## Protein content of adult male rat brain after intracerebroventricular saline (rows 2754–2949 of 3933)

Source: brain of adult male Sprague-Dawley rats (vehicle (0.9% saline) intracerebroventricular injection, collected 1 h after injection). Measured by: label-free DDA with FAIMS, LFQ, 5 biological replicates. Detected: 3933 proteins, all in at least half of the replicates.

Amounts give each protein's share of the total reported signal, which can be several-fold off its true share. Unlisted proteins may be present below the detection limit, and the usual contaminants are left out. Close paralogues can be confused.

{"gene": "Scarb2", "accession": "P27615", "description": "Lysosome membrane protein 2", "share (ppm)": 27, "detected in": "5/5"}
{"gene": "Reps1", "accession": "A0A0G2JZY3", "description": "RALBP1 associated Eps domain containing 1", "share (ppm)": 27, "detected in": "5/5"}
{"gene": "Nudcd2", "accession": "Q5M823", "description": "NudC domain-containing protein 2", "share (ppm)": 27, "detected in": "4/5"}
{"gene": "Copg2", "accession": "D4ABY2", "description": "Coatomer subunit gamma-2", "share (ppm)": 27, "detected in": "5/5"}
{"gene": "Acsf3", "accession": "D3ZUX7", "description": "Acyl-CoA synthetase family member 3", "share (ppm)": 27, "detected in": "5/5"}
{"gene": "Sdsl", "accession": "A0A6N3IN21", "description": "Serine dehydratase-like", "share (ppm)": 27, "detected in": "5/5"}
{"gene": "Plxnb1", "accession": "D3ZDX5", "description": "Plexin-B1", "share (ppm)": 27, "detected in": "5/5"}
{"gene": "Scn1a", "accession": "P04774", "description": "Sodium channel protein type 1 subunit alpha", "share (ppm)": 27, "detected in": "5/5"}
{"gene": "Parp1", "accession": "P27008", "description": "Poly [ADP-ribose] polymerase 1", "share (ppm)": 27, "detected in": "5/5"}
{"gene": "Pnpt1", "accession": "A0A8I5ZRL9", "description": "polyribonucleotide nucleotidyltransferase", "share (ppm)": 27, "detected in": "5/5"}
{"gene": "Arpin", "accession": "D4A1B2", "description": "Arpin", "share (ppm)": 27, "detected in": "3/5"}
{"gene": "Gpsm1", "accession": "Q9R080", "description": "G-protein-signaling modulator 1", "share (ppm)": 27, "detected in": "5/5"}
{"gene": "Myg1", "accession": "Q641W2", "description": "MYG1 exonuclease", "share (ppm)": 27, "detected in": "5/5"}
{"gene": "Mlec", "accession": "Q5FVQ4", "description": "Malectin", "share (ppm)": 27, "detected in": "5/5"}
{"gene": "Slc25a51", "accession": "Q52KK3", "description": "Mitochondrial nicotinamide adenine dinucleotide transporter SLC25A51", "share (ppm)": 27, "detected in": "5/5"}
{"gene": "Usp47", "accession": "F1MAA1", "description": "Ubiquitin carboxyl-terminal hydrolase", "share (ppm)": 27, "detected in": "5/5"}
{"gene": "Aarsd1", "accession": "Q5XI97", "description": "Alanyl-tRNA editing protein Aarsd1", "share (ppm)": 27, "detected in": "5/5"}
{"gene": "Serpinb9", "accession": "A0A8I6AAC0", "description": "Serpin family B member 9", "share (ppm)": 27, "detected in": "5/5"}
{"gene": "Agpat1", "accession": "F7EQT9", "description": "1-acyl-sn-glycerol-3-phosphate acyltransferase", "share (ppm)": 27, "detected in": "5/5"}
{"gene": "Mras", "accession": "P97538", "description": "Ras-related protein M-Ras", "share (ppm)": 27, "detected in": "5/5"}
{"gene": "Katnb1", "accession": "A0A0G2JX20", "description": "Katanin p80 WD40 repeat-containing subunit B1", "share (ppm)": 27, "detected in": "4/5"}
{"gene": "Cfap36", "accession": "Q4V8E4", "description": "Cilia- and flagella-associated protein 36", "share (ppm)": 27, "detected in": "5/5"}
{"gene": "Ssrp1", "accession": "Q04931", "description": "FACT complex subunit SSRP1", "share (ppm)": 27, "detected in": "5/5"}
{"gene": "Spryd4", "accession": "Q4FZT8", "description": "SPRY domain-containing protein 4", "share (ppm)": 27, "detected in": "4/5"}
{"gene": "Sash1", "accession": "A0A8I6G377", "description": "SAM and SH3 domain-containing protein 1", "share (ppm)": 27, "detected in": "5/5"}
{"gene": "Wdfy3", "accession": "A0A8I6AIP5", "description": "WD repeat and FYVE domain-containing protein 3", "share (ppm)": 27, "detected in": "5/5"}
{"gene": "Dnajc3", "accession": "Q9R0T3", "description": "DnaJ homolog subfamily C member 3", "share (ppm)": 26, "detected in": "5/5"}
{"gene": "Mrps35", "accession": "D4A9Z6", "description": "Mitochondrial ribosomal protein S35", "share (ppm)": 26, "detected in": "5/5"}
{"gene": "Ecpas", "accession": "A0A8I6AIV7", "description": "Ecm29 proteasome adaptor and scaffold", "share (ppm)": 26, "detected in": "5/5"}
{"gene": "Nadk2", "accession": "Q1HCL7", "description": "NAD kinase 2, mitochondrial", "share (ppm)": 26, "detected in": "5/5"}
{"gene": "Gale", "accession": "P18645", "description": "UDP-glucose 4-epimerase", "share (ppm)": 26, "detected in": "5/5"}
{"gene": "Synj2", "accession": "O55207", "description": "Synaptojanin-2", "share (ppm)": 26, "detected in": "3/5"}
{"gene": "C4", "accession": "P08649", "description": "Complement C4", "share (ppm)": 26, "detected in": "5/5"}
{"gene": "Mcat", "accession": "D3ZPF2", "description": "Malonyl-CoA-acyl carrier protein transacylase", "share (ppm)": 26, "detected in": "5/5"}
{"gene": "Snx27", "accession": "Q8K4V4", "description": "Sorting nexin-27", "share (ppm)": 26, "detected in": "5/5"}
{"gene": "Gria3", "accession": "P19492", "description": "Glutamate receptor 3", "share (ppm)": 26, "detected in": "5/5"}
{"gene": "Cbl", "accession": "A0A8I5ZWU2", "description": "E3 ubiquitin-protein ligase CBL", "share (ppm)": 26, "detected in": "3/5"}
{"gene": "Cxadr", "accession": "Q9R066", "description": "Coxsackievirus and adenovirus receptor homolog", "share (ppm)": 26, "detected in": "4/5"}
{"gene": "Ube2e3", "accession": "A0A8I6A2G8", "description": "", "share (ppm)": 26, "detected in": "4/5"}
{"gene": "Prrc2a", "accession": "Q6MG48", "description": "Protein PRRC2A", "share (ppm)": 26, "detected in": "5/5"}
{"gene": "Tcp11l1", "accession": "F1M9Y7", "description": "T-complex 11 like 1", "share (ppm)": 26, "detected in": "5/5"}
{"gene": "Ppp2r5d", "accession": "A0A8I6A6K6", "description": "Serine/threonine-protein phosphatase 2A 56 kDa regulatory subunit", "share (ppm)": 26, "detected in": "5/5"}
{"gene": "Rnf126", "accession": "Q499Q1", "description": "E3 ubiquitin-protein ligase RNF126", "share (ppm)": 26, "detected in": "3/5"}
{"gene": "Hcn2", "accession": "Q9JKA9", "description": "Potassium/sodium hyperpolarization-activated cyclic nucleotide-gated channel 2", "share (ppm)": 26, "detected in": "5/5"}
{"gene": "Pacsin3", "accession": "G3V9N7", "description": "Protein kinase C and casein kinase substrate in neurons 3", "share (ppm)": 26, "detected in": "5/5"}
{"gene": "Mesd", "accession": "Q5U2R7", "description": "LRP chaperone MESD", "share (ppm)": 26, "detected in": "5/5"}
{"gene": "Mpc1", "accession": "P63031", "description": "Mitochondrial pyruvate carrier 1", "share (ppm)": 26, "detected in": "4/5"}
{"gene": "Hsd17b11", "accession": "Q6AYS8", "description": "Estradiol 17-beta-dehydrogenase 11", "share (ppm)": 26, "detected in": "4/5"}
{"gene": "Dgkq", "accession": "D3ZEY4", "description": "Diacylglycerol kinase theta", "share (ppm)": 26, "detected in": "5/5"}
{"gene": "Mia3", "accession": "A0A8I6AGK4", "description": "Transport and Golgi organization protein 1 homolog", "share (ppm)": 26, "detected in": "5/5"}
{"gene": "Prex2", "accession": "A0A8I5ZPN7", "description": "Phosphatidylinositol-3,4,5-trisphosphate-dependent Rac exchange factor 2", "share (ppm)": 26, "detected in": "5/5"}
{"gene": "Wdr77", "accession": "Q4QR85", "description": "Methylosome protein WDR77", "share (ppm)": 26, "detected in": "5/5"}
{"gene": "Umps", "accession": "A6IRJ8", "description": "Uridine 5'-monophosphate synthase", "share (ppm)": 26, "detected in": "4/5"}
{"gene": "Rnps1", "accession": "Q6AYK1", "description": "RNA-binding protein with serine-rich domain 1", "share (ppm)": 26, "detected in": "5/5"}
{"gene": "Rab12", "accession": "P35284", "description": "Ras-related protein Rab-12", "share (ppm)": 26, "detected in": "5/5"}
{"gene": "G6pc3", "accession": "Q6AZ83", "description": "Glucose-6-phosphatase 3", "share (ppm)": 26, "detected in": "5/5"}
{"gene": "Mpz", "accession": "P06907", "description": "Myelin protein P0", "share (ppm)": 26, "detected in": "4/5"}
{"gene": "Ik", "accession": "Q66HG8", "description": "Protein Red", "share (ppm)": 26, "detected in": "5/5"}
{"gene": "Ist1", "accession": "Q568Z6", "description": "IST1 homolog", "share (ppm)": 26, "detected in": "5/5"}
{"gene": "Apc", "accession": "P70478", "description": "Adenomatous polyposis coli protein", "share (ppm)": 26, "detected in": "5/5"}
{"gene": "Gmppb", "accession": "D4A746", "description": "", "share (ppm)": 26, "detected in": "5/5"}
{"gene": "Golga3", "accession": "D3ZLD5", "description": "Golgin A3", "share (ppm)": 26, "detected in": "5/5"}
{"gene": "Tmpo", "accession": "A0A8I6AFR4", "description": "Solute carrier family 25 member 3", "share (ppm)": 26, "detected in": "5/5"}
{"gene": "Ptprf", "accession": "Q64604", "description": "Receptor-type tyrosine-protein phosphatase F", "share (ppm)": 26, "detected in": "5/5"}
{"gene": "Chmp6", "accession": "D3ZDR2", "description": "Charged multivesicular body protein 6", "share (ppm)": 26, "detected in": "4/5"}
{"gene": "Smc1a", "accession": "Q9Z1M9", "description": "Structural maintenance of chromosomes protein 1A", "share (ppm)": 26, "detected in": "5/5"}
{"gene": "Gabra3", "accession": "P20236", "description": "Gamma-aminobutyric acid receptor subunit alpha-3", "share (ppm)": 25, "detected in": "4/5"}
{"gene": "Gopc", "accession": "A0A8J8YNI6", "description": "Golgi-associated PDZ and coiled-coil motif-containing protein", "share (ppm)": 25, "detected in": "5/5"}
{"gene": "Prune2", "accession": "Q5BJR4", "description": "Protein prune homolog 2", "share (ppm)": 25, "detected in": "4/5"}
{"gene": "Ampd3", "accession": "O09178", "description": "AMP deaminase 3", "share (ppm)": 25, "detected in": "5/5"}
{"gene": "Nid2", "accession": "B5DFC9", "description": "Nidogen-2", "share (ppm)": 25, "detected in": "5/5"}
{"gene": "Mindy2", "accession": "D3ZWA1", "description": "Ubiquitin carboxyl-terminal hydrolase", "share (ppm)": 25, "detected in": "5/5"}
{"gene": "Mt-nd1", "accession": "P03889", "description": "NADH-ubiquinone oxidoreductase chain 1", "share (ppm)": 25, "detected in": "5/5"}
{"gene": "Rab22a", "accession": "A0A0G2K3Z3", "description": "RAB22A, member RAS oncogene family", "share (ppm)": 25, "detected in": "5/5"}
{"gene": "Spast", "accession": "B2RYN7", "description": "Spastin", "share (ppm)": 25, "detected in": "4/5"}
{"gene": "Nup62", "accession": "P17955", "description": "Nuclear pore glycoprotein p62", "share (ppm)": 25, "detected in": "5/5"}
{"gene": "Vps52", "accession": "O55166", "description": "Vacuolar protein sorting-associated protein 52 homolog", "share (ppm)": 25, "detected in": "5/5"}
{"gene": "Nup214", "accession": "D4ACK1", "description": "Nucleoporin 214", "share (ppm)": 25, "detected in": "5/5"}
{"gene": "Nln", "accession": "P42676", "description": "Neurolysin, mitochondrial", "share (ppm)": 25, "detected in": "5/5"}
{"gene": "Osbp2", "accession": "A0A8I5ZR95", "description": "Oxysterol-binding protein", "share (ppm)": 25, "detected in": "5/5"}
{"gene": "Osgep", "accession": "Q9WVS2", "description": "tRNA N6-adenosine threonylcarbamoyltransferase", "share (ppm)": 25, "detected in": "5/5"}
{"gene": "Ephx1", "accession": "P07687", "description": "Epoxide hydrolase 1", "share (ppm)": 25, "detected in": "5/5"}
{"gene": "Vasp", "accession": "A0A0G2K9C0", "description": "Vasodilator-stimulated phosphoprotein", "share (ppm)": 25, "detected in": "5/5"}
{"gene": "Mapk9", "accession": "P49186", "description": "Mitogen-activated protein kinase 9", "share (ppm)": 25, "detected in": "5/5"}
{"gene": "Il6st", "accession": "P40190", "description": "Interleukin-6 receptor subunit beta", "share (ppm)": 25, "detected in": "5/5"}
{"gene": "Fam185a", "accession": "A0A8I6AHV7", "description": "Family with sequence similarity 185, member A", "share (ppm)": 25, "detected in": "5/5"}
{"gene": "Prune1", "accession": "Q6AYG3", "description": "Exopolyphosphatase PRUNE1", "share (ppm)": 25, "detected in": "5/5"}
{"gene": "Nol3", "accession": "Q62881", "description": "Nucleolar protein 3", "share (ppm)": 25, "detected in": "5/5"}
{"gene": "Fam114a2", "accession": "A0A8I6APK7", "description": "Family with sequence similarity 114, member A2", "share (ppm)": 25, "detected in": "5/5"}
{"gene": "Ppp6c", "accession": "Q64620", "description": "Serine/threonine-protein phosphatase 6 catalytic subunit", "share (ppm)": 25, "detected in": "5/5"}
{"gene": "Gfpt1", "accession": "P82808", "description": "Glutamine--fructose-6-phosphate aminotransferase [isomerizing] 1", "share (ppm)": 25, "detected in": "3/5"}
{"gene": "Fam50a", "accession": "G3V9M8", "description": "Family with sequence similarity 50, member A", "share (ppm)": 25, "detected in": "4/5"}
{"gene": "Upf2", "accession": "A0A0U1RRS6", "description": "UPF2, regulator of nonsense mediated mRNA decay", "share (ppm)": 25, "detected in": "5/5"}
{"gene": "Mrpl12", "accession": "D3ZXF9", "description": "Large ribosomal subunit protein bL12m", "share (ppm)": 25, "detected in": "4/5"}
{"gene": "Dmwd", "accession": "F1M3D2", "description": "DM1 locus, WD repeat containing", "share (ppm)": 25, "detected in": "4/5"}
{"gene": "Naa15", "accession": "D3ZD89", "description": "N(alpha)-acetyltransferase 15, NatA auxiliary subunit", "share (ppm)": 25, "detected in": "5/5"}
{"gene": "Hspa13", "accession": "O35162", "description": "Heat shock 70 kDa protein 13", "share (ppm)": 25, "detected in": "5/5"}
{"gene": "Sh3kbp1", "accession": "Q925Q9", "description": "SH3 domain-containing kinase-binding protein 1", "share (ppm)": 25, "detected in": "5/5"}
{"gene": "Atxn2", "accession": "A0A8I6GHJ9", "description": "Ataxin 2", "share (ppm)": 25, "detected in": "5/5"}
{"gene": "Rilpl1", "accession": "D3ZUQ0", "description": "RILP-like protein 1", "share (ppm)": 25, "detected in": "5/5"}
{"gene": "Ankrd34a", "accession": "Q5BJT1", "description": "Ankyrin repeat domain-containing protein 34A", "share (ppm)": 25, "detected in": "5/5"}
{"gene": "Ralgapa1", "accession": "O55007", "description": "Ral GTPase-activating protein subunit alpha-1", "share (ppm)": 25, "detected in": "5/5"}
{"gene": "Begain", "accession": "O88881", "description": "Brain-enriched guanylate kinase-associated protein", "share (ppm)": 25, "detected in": "5/5"}
{"gene": "Denr", "accession": "D3ZU54", "description": "Density-regulated protein", "share (ppm)": 25, "detected in": "5/5"}
{"gene": "Lyplal1", "accession": "D3ZFS7", "description": "palmitoyl-protein hydrolase", "share (ppm)": 25, "detected in": "4/5"}
{"gene": "Fyn", "accession": "Q62844", "description": "Tyrosine-protein kinase Fyn", "share (ppm)": 24, "detected in": "5/5"}
{"gene": "Abhd14b", "accession": "Q6DGG1", "description": "Putative protein-lysine deacylase ABHD14B", "share (ppm)": 24, "detected in": "3/5"}
{"gene": "Pecr", "accession": "Q9WVK3", "description": "Peroxisomal trans-2-enoyl-CoA reductase", "share (ppm)": 24, "detected in": "3/5"}
{"gene": "Abcf2", "accession": "A0A0G2K762", "description": "ATP binding cassette subfamily F member 2", "share (ppm)": 24, "detected in": "5/5"}
{"gene": "Cdh15", "accession": "A0A8J8YP12", "description": "Cadherin 15", "share (ppm)": 24, "detected in": "5/5"}
{"gene": "Ipcef1", "accession": "Q80VL0", "description": "Interactor protein for cytohesin exchange factors 1", "share (ppm)": 24, "detected in": "5/5"}
{"gene": "Vps8", "accession": "A0A8I6AEY8", "description": "Vacuolar protein sorting-associated protein 8 homolog", "share (ppm)": 24, "detected in": "5/5"}
{"gene": "Fbxo7", "accession": "Q68FS3", "description": "F-box only protein 7", "share (ppm)": 24, "detected in": "5/5"}
{"gene": "Scpep1", "accession": "Q920A6", "description": "Retinoid-inducible serine carboxypeptidase", "share (ppm)": 24, "detected in": "5/5"}
{"gene": "Ralgapb", "accession": "P86410", "description": "Ral GTPase-activating protein subunit beta", "share (ppm)": 24, "detected in": "4/5"}
{"gene": "Macrod2", "accession": "A0A8I5ZYG2", "description": "Mono-ADP ribosylhydrolase 2", "share (ppm)": 24, "detected in": "5/5"}
{"gene": "Dpy30", "accession": "Q8K3E7", "description": "Protein dpy-30 homolog", "share (ppm)": 24, "detected in": "4/5"}
{"gene": "Gatm", "accession": "P50442", "description": "Glycine amidinotransferase, mitochondrial", "share (ppm)": 24, "detected in": "5/5"}
{"gene": "Galk1", "accession": "F7EZK6", "description": "Galactokinase", "share (ppm)": 24, "detected in": "5/5"}
{"gene": "Grm7", "accession": "P35400", "description": "Metabotropic glutamate receptor 7", "share (ppm)": 24, "detected in": "3/5"}
{"gene": "Nova1", "accession": "Q80WA4", "description": "RNA-binding protein Nova-1", "share (ppm)": 24, "detected in": "5/5"}
{"gene": "Aldh1a2", "accession": "Q63639", "description": "Retinal dehydrogenase 2", "share (ppm)": 24, "detected in": "5/5"}
{"gene": "Pex5", "accession": "Q2M2R8", "description": "Peroxisomal targeting signal 1 receptor", "share (ppm)": 24, "detected in": "5/5"}
{"gene": "Impdh2", "accession": "E9PU28", "description": "Inosine-5'-monophosphate dehydrogenase 2", "share (ppm)": 24, "detected in": "5/5"}
{"gene": "Plcg1", "accession": "P10686", "description": "1-phosphatidylinositol 4,5-bisphosphate phosphodiesterase gamma-1", "share (ppm)": 24, "detected in": "5/5"}
{"gene": "Zw10", "accession": "Q4V8C2", "description": "Centromere/kinetochore protein zw10 homolog", "share (ppm)": 24, "detected in": "5/5"}
{"gene": "Eml2", "accession": "Q6P6T4", "description": "Echinoderm microtubule-associated protein-like 2", "share (ppm)": 24, "detected in": "5/5"}
{"gene": "Ate1", "accession": "D4A2N1", "description": "Arginyl-tRNA--protein transferase 1", "share (ppm)": 24, "detected in": "5/5"}
{"gene": "Cdkl5", "accession": "A0A8I5ZVL4", "description": "Cyclin-dependent kinase-like 5", "share (ppm)": 24, "detected in": "5/5"}
{"gene": "Pisd", "accession": "D3ZAW2", "description": "Phosphatidylserine decarboxylase proenzyme, mitochondrial", "share (ppm)": 24, "detected in": "5/5"}
{"gene": "Phka1", "accession": "Q64649", "description": "Phosphorylase b kinase regulatory subunit alpha, skeletal muscle isoform", "share (ppm)": 24, "detected in": "5/5"}
{"gene": "Usp15", "accession": "Q9R085", "description": "Ubiquitin carboxyl-terminal hydrolase 15", "share (ppm)": 24, "detected in": "5/5"}
{"gene": "Abcd3", "accession": "P16970", "description": "ATP-binding cassette sub-family D member 3", "share (ppm)": 24, "detected in": "3/5"}
{"gene": "Akap10", "accession": "A0A8I5ZZM1", "description": "A-kinase anchoring protein 10", "share (ppm)": 24, "detected in": "3/5"}
{"gene": "Usp10", "accession": "Q3KR59", "description": "Ubiquitin carboxyl-terminal hydrolase 10", "share (ppm)": 24, "detected in": "5/5"}
{"gene": "Q505I4", "accession": "Q505I4", "description": "UPF0235 protein C15orf40 homolog", "share (ppm)": 24, "detected in": "4/5"}
{"gene": "Fxr2", "accession": "A0A8J8YNR6", "description": "FMR1 autosomal homolog 2", "share (ppm)": 24, "detected in": "5/5"}
{"gene": "Slc39a6", "accession": "Q4V887", "description": "Zinc transporter ZIP6", "share (ppm)": 24, "detected in": "5/5"}
{"gene": "Atat1", "accession": "Q6MG11", "description": "Alpha-tubulin N-acetyltransferase 1", "share (ppm)": 24, "detected in": "5/5"}
{"gene": "Ephb2", "accession": "A0A0G2JY48", "description": "Receptor protein-tyrosine kinase", "share (ppm)": 24, "detected in": "5/5"}
{"gene": "Epha4", "accession": "D3ZZK3", "description": "Receptor protein-tyrosine kinase", "share (ppm)": 24, "detected in": "5/5"}
{"gene": "Slc4a7", "accession": "Q9R1N3", "description": "Sodium bicarbonate cotransporter 3", "share (ppm)": 24, "detected in": "5/5"}
{"gene": "Son", "accession": "A0A8I6A372", "description": "SON DNA and RNA binding protein", "share (ppm)": 24, "detected in": "5/5"}
{"gene": "Atp9a", "accession": "M0R6E0", "description": "Phospholipid-transporting ATPase", "share (ppm)": 24, "detected in": "5/5"}
{"gene": "Mrps27", "accession": "D4A3E8", "description": "Small ribosomal subunit protein mS27", "share (ppm)": 24, "detected in": "5/5"}
{"gene": "Spock2", "accession": "A0A8I6AI26", "description": "SPARC/osteonectin, cwcv and kazal like domains proteoglycan 2", "share (ppm)": 24, "detected in": "5/5"}
{"gene": "Iscu", "accession": "B2RZ79", "description": "Iron-sulfur cluster assembly enzyme ISCU", "share (ppm)": 24, "detected in": "4/5"}
{"gene": "Cab39l", "accession": "Q5XIJ7", "description": "Calcium binding protein 39-like", "share (ppm)": 24, "detected in": "5/5"}
{"gene": "Slc4a8", "accession": "Q6RVG2", "description": "Electroneutral sodium bicarbonate exchanger 1", "share (ppm)": 24, "detected in": "5/5"}
{"gene": "Srp68", "accession": "F7ERK2", "description": "Signal recognition particle subunit SRP68", "share (ppm)": 24, "detected in": "5/5"}
{"gene": "Usp32", "accession": "A0A8I6A5X2", "description": "Ubiquitin carboxyl-terminal hydrolase", "share (ppm)": 24, "detected in": "5/5"}
{"gene": "Supt6h", "accession": "F1LR36", "description": "SPT6 homolog, histone chaperone and transcription elongation factor", "share (ppm)": 24, "detected in": "5/5"}
{"gene": "Cnr1", "accession": "P20272", "description": "Cannabinoid receptor 1", "share (ppm)": 24, "detected in": "5/5"}
{"gene": "Cald1", "accession": "Q62736", "description": "Non-muscle caldesmon", "share (ppm)": 24, "detected in": "5/5"}
{"gene": "Nrxn2", "accession": "Q63374", "description": "Neurexin-2", "share (ppm)": 24, "detected in": "5/5"}
{"gene": "Rab27b", "accession": "Q99P74", "description": "Ras-related protein Rab-27B", "share (ppm)": 24, "detected in": "5/5"}
{"gene": "Acot11", "accession": "F1LX28", "description": "Acyl-coenzyme A thioesterase 11", "share (ppm)": 24, "detected in": "5/5"}
{"gene": "Srpk2", "accession": "B1WBT4", "description": "non-specific serine/threonine protein kinase", "share (ppm)": 24, "detected in": "5/5"}
{"gene": "Rmnd1", "accession": "E9PU34", "description": "Required for meiotic nuclear division 1 homolog", "share (ppm)": 24, "detected in": "5/5"}
{"gene": "Rcn1", "accession": "D3ZUB0", "description": "Reticulocalbin-1", "share (ppm)": 24, "detected in": "4/5"}
{"gene": "Specc1l", "accession": "Q2KN99", "description": "Cytospin-A", "share (ppm)": 23, "detected in": "4/5"}
{"gene": "Anxa4", "accession": "P55260", "description": "Annexin A4", "share (ppm)": 23, "detected in": "5/5"}
{"gene": "Gss", "accession": "P46413", "description": "Glutathione synthetase", "share (ppm)": 23, "detected in": "5/5"}
{"gene": "Ncoa7", "accession": "F1LWN1", "description": "Nuclear receptor coactivator 7", "share (ppm)": 23, "detected in": "5/5"}
{"gene": "Paip1", "accession": "D3ZZF8", "description": "Poly(A) binding protein interacting protein 1", "share (ppm)": 23, "detected in": "5/5"}
{"gene": "Srsf4", "accession": "G3V798", "description": "Serine and arginine rich splicing factor 4", "share (ppm)": 23, "detected in": "4/5"}
{"gene": "Trpv2", "accession": "Q9WUD2", "description": "Transient receptor potential cation channel subfamily V member 2", "share (ppm)": 23, "detected in": "5/5"}
{"gene": "Pcdh19", "accession": "D3ZG18", "description": "Protocadherin-19", "share (ppm)": 23, "detected in": "4/5"}
{"gene": "Prxl2b", "accession": "D3ZVR7", "description": "Prostamide/prostaglandin F synthase", "share (ppm)": 23, "detected in": "5/5"}
{"gene": "Pdk1", "accession": "Q63065", "description": "[Pyruvate dehydrogenase (acetyl-transferring)] kinase isozyme 1, mitochondrial", "share (ppm)": 23, "detected in": "5/5"}
{"gene": "Cpne4", "accession": "F1M0Z3", "description": "Copine-4", "share (ppm)": 23, "detected in": "5/5"}
{"gene": "Nit1", "accession": "Q7TQ94", "description": "Deaminated glutathione amidase", "share (ppm)": 23, "detected in": "5/5"}
{"gene": "Araf", "accession": "P14056", "description": "Serine/threonine-protein kinase A-Raf", "share (ppm)": 23, "detected in": "4/5"}
{"gene": "Gmpr2", "accession": "Q5FVP6", "description": "GMP reductase", "share (ppm)": 23, "detected in": "3/5"}
{"gene": "Dhfr", "accession": "Q920D2", "description": "Dihydrofolate reductase", "share (ppm)": 23, "detected in": "3/5"}
{"gene": "Itgav", "accession": "F1LZX9", "description": "Integrin subunit alpha V", "share (ppm)": 23, "detected in": "5/5"}
{"gene": "Elmo2", "accession": "G3V982", "description": "Engulfment and cell motility 2", "share (ppm)": 23, "detected in": "5/5"}
{"gene": "Pnkd", "accession": "D3ZXB0", "description": "PNKD metallo-beta-lactamase domain containing", "share (ppm)": 23, "detected in": "5/5"}
{"gene": "Gldc", "accession": "A0A8I6AWV3", "description": "Glycine cleavage system P protein", "share (ppm)": 23, "detected in": "5/5"}
{"gene": "Usp19", "accession": "Q6J1Y9", "description": "Ubiquitin carboxyl-terminal hydrolase 19", "share (ppm)": 23, "detected in": "5/5"}
{"gene": "Gla", "accession": "D3ZJF9", "description": "Alpha-galactosidase", "share (ppm)": 23, "detected in": "5/5"}
{"gene": "Rab11fip2", "accession": "A0A8I6A6W2", "description": "Rab11 family-interacting protein 2", "share (ppm)": 23, "detected in": "5/5"}
{"gene": "Ilk", "accession": "Q99J82", "description": "Scaffold protein ILK", "share (ppm)": 23, "detected in": "5/5"}
{"gene": "Kyat1", "accession": "Q08415", "description": "Kynurenine--oxoglutarate transaminase 1", "share (ppm)": 23, "detected in": "5/5"}
{"gene": "Mtmr7", "accession": "A0A8I6GGY0", "description": "Myotubularin related protein 7", "share (ppm)": 23, "detected in": "5/5"}
{"gene": "Mtmr6", "accession": "A0A0G2JXT6", "description": "Phosphatidylinositol-3,5-bisphosphate 3-phosphatase MTMR6", "share (ppm)": 23, "detected in": "5/5"}
{"gene": "Tbl2", "accession": "M0RCS2", "description": "Transducin beta-like protein 2", "share (ppm)": 23, "detected in": "3/5"}
{"gene": "Top2b", "accession": "A0A8I5Y7L4", "description": "DNA topoisomerase 2", "share (ppm)": 23, "detected in": "5/5"}
{"gene": "Acbd3", "accession": "Q7TNY6", "description": "Golgi resident protein GCP60", "share (ppm)": 23, "detected in": "4/5"}
{"gene": "Afdn", "accession": "O35889", "description": "Afadin", "share (ppm)": 23, "detected in": "5/5"}
{"gene": "Hapln2", "accession": "Q9ESM2", "description": "Hyaluronan and proteoglycan link protein 2", "share (ppm)": 23, "detected in": "4/5"}
{"gene": "Arhgap32", "accession": "F1MAK3", "description": "Rho GTPase activating protein 32", "share (ppm)": 23, "detected in": "5/5"}
{"gene": "Dnajc13", "accession": "A0A8I6AFJ7", "description": "DnaJ heat shock protein family (Hsp40) member C13", "share (ppm)": 23, "detected in": "5/5"}
{"gene": "Rragc", "accession": "Q0D2L6", "description": "Ras-related GTP-binding protein", "share (ppm)": 23, "detected in": "5/5"}
{"gene": "Pde6d", "accession": "D3ZRD3", "description": "Retinal rod rhodopsin-sensitive cGMP 3',5'-cyclic phosphodiesterase subunit delta", "share (ppm)": 23, "detected in": "5/5"}
{"gene": "Cit", "accession": "E9PSL7", "description": "Citron rho-interacting kinase", "share (ppm)": 23, "detected in": "5/5"}